Actin-related protein 3 (arp-3) in Neurospora crassa [P78712]

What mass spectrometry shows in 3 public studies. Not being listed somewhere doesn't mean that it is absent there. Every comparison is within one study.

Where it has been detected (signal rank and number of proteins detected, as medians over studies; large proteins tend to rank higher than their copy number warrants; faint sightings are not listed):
• cultured cells | #660 of 3200 (2 studies, 580 to 740)
• conidia | #710 of 3600 (1 study)
• mycelium | #710 of 3600 (1 study)